# sucA, 2-oxoglutarate dehydrogenase E1 component in Rhizobium favelukesii [W6RKX6]

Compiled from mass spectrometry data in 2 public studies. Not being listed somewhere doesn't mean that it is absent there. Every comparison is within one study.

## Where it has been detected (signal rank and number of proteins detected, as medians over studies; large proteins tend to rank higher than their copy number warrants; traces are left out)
- cultured cells  rank 120 of 3300 (1 study)

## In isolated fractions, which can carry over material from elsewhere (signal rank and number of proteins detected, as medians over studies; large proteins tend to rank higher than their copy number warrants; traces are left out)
- cultured cells, membranes  rank 6 of 2800 (1 study)
- cultured cells, cytosol  rank 44 of 1800 (1 study)